Mus musculus Phf10 (PHD finger protein 10)

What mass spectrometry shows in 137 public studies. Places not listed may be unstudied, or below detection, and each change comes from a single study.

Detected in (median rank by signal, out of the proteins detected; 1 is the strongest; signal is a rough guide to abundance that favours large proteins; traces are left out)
RAW264.7 cells (Mus musculus with Streptococcus suis): no. 740 of 2800 (1 study)
activated CD4+ T cells: no. 1800 of 4600 (2 studies, 1600 to 2000)
mIMCD-3 cells: no. 2300 of 5100 (2 studies, 1700 to 2800)
T cells: no. 2700 of 6800 (2 studies, 1900 to 3500)
E0771 cells: no. 2600 of 6000 (1 study)
B16-F10 cells: no. 2900 of 7400 (1 study)
naive CD4+ T cells: no. 2400 of 4500 (1 study)
lung adenocarcinoma cells: no. 2700 of 5500 (1 study)
ovary: no. 3200 of 7900 (1 study)
Neuro-2a cells: no. 3100 of 7200 (2 studies, 1600 to 4600)
hepatoma cells: no. 3600 of 8600 (1 study)
blood progenitor cells: no. 3600 of 8300 (1 study)
BMA3.1A7 cells: no. 2900 of 5500 (1 study)
leukemia stem cells: no. 3100 of 6100 (2 studies, 2000 to 4200)
small cell lung cancer cells: no. 3100 of 5700 (1 study)
testis: no. 3700 of 8500 (4 studies, 3200 to 5300)
round spermatids: no. 3200 of 6100 (2 studies, 3000 to 3400)
spinal cord stem cell cultures: no. 2900 of 4900 (1 study)
MutuDC cells: no. 3300 of 6400 (1 study)
NSC-34 cells: no. 3300 of 6300 (1 study)
embryonic stem cells: no. 3400 of 6400 (10 studies, middle half 3200 to 4300)
retinal progenitor cells: no. 2900 of 4700 (1 study)
lymph node T cells: no. 3600 of 7000 (1 study)
glomerulus: no. 3400 of 6300 (3 studies, 2400 to 4000)
Hepa 1-6 cells: no. 3400 of 6100 (2 studies, 1900 to 4800)
kidney medullary cells: no. 2800 of 4200 (1 study)
BV-2 cells: no. 3700 of 7100 (2 studies, 2400 to 5000)
pluripotent stem cells: no. 3700 of 7000 (1 study)
somites: no. 3800 of 7500 (1 study)
posterior presomitic mesoderm: no. 3800 of 7400 (1 study)
IMG microglial cells: no. 3900 of 7700 (2 studies, 3800 to 4000)
CD8+ T cells: no. 3700 of 6800 (8 studies, middle half 3400 to 4000)
anterior presomitic mesoderm: no. 3900 of 7500 (1 study)
CD4+ T cells: no. 3800 of 7100 (6 studies, 3400 to 4000)
B cells: no. 3900 of 7200 (2 studies, 3000 to 4800)
neocortex: no. 3300 of 5100 (1 study)
MEF cells: no. 3300 of 5100 (1 study)
microglia: no. 3900 of 7200 (4 studies, 1900 to 5500)
activated B cells: no. 4100 of 7800 (2 studies, 3800 to 4300)
head: no. 3500 of 5800 (1 study)
hematopoietic progenitor cells: no. 3800 of 6600 (1 study)
LLC cells: no. 3500 of 5500 (1 study)
intestinal organoids: no. 3200 of 4600 (1 study)
Th2 cells: no. 4000 of 7200 (2 studies, 3800 to 4200)
spleen: no. 4100 of 7500 (3 studies)
skin fibroblasts: no. 3500 of 5400 (1 study)
embryonic fibroblasts: no. 3900 of 6800 (11 studies, middle half 3300 to 4400)
heart: no. 3400 of 4900 (1 study)
RAW264.7 cells: no. 3800 of 6200 (1 study)
embryo: no. 3700 of 5700 (1 study)
retina: no. 4300 of 7700 (1 study)
bone marrow inflammatory monocytes: no. 4100 of 6700 (1 study)
glomeruli: no. 5000 of 9700 (1 study)
bone marrow-derived macrophages: no. 4600 of 8000 (2 studies)
muscle stem cells: no. 4300 of 6900 (1 study)
spermatocytes: no. 4400 of 7000 (1 study)
J774A.1 cells: no. 4000 of 5900 (1 study)
MH22a cells: no. 4200 of 6300 (1 study)
thymus: no. 4700 of 7900 (2 studies, 4600 to 4900)
fibroblasts: no. 4800 of 7900 (1 study)
intestinal epithelial cells: no. 4600 of 7300 (1 study)
astrocytes: no. 4300 of 6200 (1 study)
spermatogonia: no. 4600 of 7300 (1 study)
pancreatic islets: no. 5000 of 8500 (2 studies, 4800 to 5300)
cytotoxic T cells: no. 4500 of 6800 (3 studies, 4300 to 4600)
ML-1 cells: no. 4600 of 7000 (1 study)
mast cells: no. 4500 of 6600 (1 study)
immortalized bone marrow-derived macrophages: no. 4400 of 6300 (1 study)
N9 microglia: no. 4400 of 6300 (1 study)
colon epithelial cells: no. 4800 of 7300 (2 studies, 4600 to 5000)
pancreatic cancer cells: no. 4800 of 7100 (1 study)
embryo head: no. 4900 of 7400 (1 study)
spinal cord macrophages: no. 5300 of 8400 (1 study)
C2C12 cells: no. 5000 of 7200 (1 study)
podocytes: no. 5100 of 7400 (1 study)
colon: no. 6200 of 9400 (2 studies, 5900 to 6500)
lung: no. 6700 of 9700 (1 study)

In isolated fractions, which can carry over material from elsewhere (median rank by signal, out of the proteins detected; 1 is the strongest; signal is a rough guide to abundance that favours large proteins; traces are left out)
C2C12 cells, nucleus: no. 1100 of 5800 (1 study)
pluripotent stem cells, chromatin: no. 1400 of 5600 (1 study)
embryonic stem cells, chromatin: no. 1700 of 7900 (1 study)
bone marrow, cytoplasm: no. 2000 of 8000 (1 study)
embryonic stem cells, nucleus: no. 2000 of 6700 (1 study)
bone marrow, membranes: no. 2400 of 8900 (1 study)

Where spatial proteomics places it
nuclear chromatin: E14TG2a cells
chromatin: E14TG2a cells

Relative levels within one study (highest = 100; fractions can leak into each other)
microglia 100, BV-2 cells 26, cultured microglia 8
fractions of neural stem cells: nucleus 100, whole 21, cytosol 17

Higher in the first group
LPS + IL-4 stimulation vs naive, in primary B cells from mouse lymph nodes, activated in culture: 6.6× (n=3)
activated vs naive, in primary B cells from mouse lymph nodes: 1.6× (n=3)
anti-IgM + anti-CD40 (40 h) vs naive, in B cells purified from lymph nodes of adult C57BL/6 mice: 1.6× (n=3)
anti-IgM + anti-CD40 + IL-4 (40 h) vs naive, in B cells purified from lymph nodes of adult C57BL/6 mice: 1.8× (n=3)
CD3/CD28 stimulation for 48 h vs not stimulated, Foxk1 knockout, in CD8+ T cells from wild-type mice: 1.7× (n=4)
wild-type C. rodentium-attached cells (6 dpi) vs uninfected, in EpCAM+ colonic epithelial cells sorted from distal colon of C57BL/6 mice: 1.4× (n=3)
CRM12 C. rodentium-attached cells (6 dpi) vs uninfected, in EpCAM+ colonic epithelial cells sorted from distal colon of C57BL/6 mice: 1.4× (n=3)
72 h of epiblast-like cell induction vs untreated, in mouse embryonic stem cells (E14TG2a) differentiated towards epiblast-like cells: 2.4× (n=4)
120 h vs 0 h, in mouse embryonic stem cell-derived gastruloids: 1.6× (n=3)
wild-type Citrobacter rodentium infection vs uninfected, in intestinal epithelial cells isolated from the colon of mice: 1.3× (n=2)
differentiated enterocyte-like state (Wnt inhibition with IWP-2) vs crypt-like state (Wnt stimulation with CHIR99021), in mini-gut organoids grown from mouse Lgr5+ intestinal stem cells in Matrigel: 1.9× (n=3)
differentiated (Wnt inhibition, IWP-2) vs crypt-like (Wnt stimulation, CHIR99021), in mini-gut organoids grown in Matrigel from mouse Lgr5+ intestinal stem cells: 1.5× (n=3)
low arginine vs normal arginine medium, both with DMSO, in mouse MBEC4 brain microvascular endothelial cells: 1.8× (n=3)
Ndufs4 knockout vs non-targeting control, in allograft tumors of mouse melanoma cells grown in C57BL/6 mice: 1.4× (n=4)
Psmb7 knockout vs ROSA control knockout, both stimulated with LPS, in RAW264.7-Dox-Cas9 mouse macrophage cells with Cas9 induced by doxycycline: 2.5× (n=3)

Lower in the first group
GATA-2 -77 enhancer mutant vs wild type, in FACS-sorted blood progenitor cells from mice: 1.7× (n=3)
Compound 27 Elovl1 inhibitor (7 days) vs vehicle, in membrane fraction of bone marrow cells from INR leukemic mice co-cultured with bone marrow endothelial cells: 1.7× (n=3)
epiblast-like cells (48 h differentiation) vs naive embryonic stem cells, both wild type, in epiblast-like cells differentiated for 48 h from mouse J1 embryonic stem cells vs naive mouse J1 embryonic stem cells cultured in 2i/LIF: 17× (n=3)
50 nM rapamycin (40 h) vs DMSO in Ctu1 knockout cells, in mouse EPP2 pancreatic cancer cells with doxycycline-induced Cas9: 1.6× (n=5)
50 nM rapamycin (40 h) vs DMSO in Elp3 knockout cells, in mouse EPP2 pancreatic cancer cells with doxycycline-induced Cas9: 1.8× (n=5)
4 weeks vs 1 week of age, in kidney of C57BL/6J mice: 2.2× (n=10)
GCN2iB vs DMSO, in normal arginine medium, in mouse MBEC4 brain microvascular endothelial cells: 1.6× (n=3)
GCN2iB vs DMSO, in low arginine medium, in mouse MBEC4 brain microvascular endothelial cells: 2× (n=3)
ERK inhibitor (24 h) vs DMSO, in primary myoblasts isolated from mouse gastrocnemius muscle and expanded in culture: quantified only in DMSO control (n=3)
LPS vs untreated, in ROSA control knockout cells, in RAW264.7-Dox-Cas9 mouse macrophage cells with Cas9 induced by doxycycline: 4.3× (n=3)
Pkp2 conditional knockout vs control, in right ventricle of mice: 1.4× (n=5)
4 weeks vs 1 week of age, in spleen of C57BL/6J mice: 1.6× (n=10)

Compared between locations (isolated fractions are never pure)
nucleus vs whole cell input, in mouse neural stem cells: 4.8× higher (n=4)
nucleus vs cytosol, in mouse neural stem cells: 5.8× higher (n=4)

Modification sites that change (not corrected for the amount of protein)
S17 phosphorylation (Q9D8M7): JAK2 V617F vs wild-type JAK2, both untreated, in mouse Ba/F3 pro-B cells expressing JAK2: 1.7× lower (n=4)
S17 phosphorylation (Q9D8M7): EPO vs untreated, wild-type JAK2, in mouse Ba/F3 pro-B cells expressing JAK2: 1.6× lower (n=4)
S21 phosphorylation (Q9D8M7): chronic insulin vs untreated, both insulin-stimulated, in mouse 3T3-L1 adipocytes differentiated in culture: 2.2× higher (n=4)
S21 phosphorylation (Q9D8M7): 72 h of epiblast-like cell induction vs untreated, in mouse embryonic stem cells (E14TG2a) differentiated towards epiblast-like cells: 4.8× higher (n=4)
S269 phosphorylation (Q9D8M7): 450 mOsm/l medium vs 350 mOsm/l control, both at 37 °C, in quiescent primary lung fibroblasts from mice, grown to confluence in culture: 1.6× lower (n=2)
S296 and/or S300 phosphorylation (Q9D8M7): 450 mOsm/l medium vs 350 mOsm/l control, both at 37 °C, in quiescent primary lung fibroblasts from mice, grown to confluence in culture: 1.5× lower (n=2)
S320 phosphorylation (Q9D8M7): quizartinib (24 h) vs untreated, in mouse Ba/F3 cells expressing FLT3-ITD with the insertion in the juxtamembrane domain: 2.4× lower (n=4)
S326 phosphorylation (Q9D8M7): chronic insulin vs untreated, both insulin-stimulated, in mouse 3T3-L1 adipocytes differentiated in culture: 1.8× higher (n=4)
S55 phosphorylation (Q9D8M7): 72 h of epiblast-like cell induction vs untreated, in mouse embryonic stem cells (E14TG2a) differentiated towards epiblast-like cells: 3.4× higher (n=4)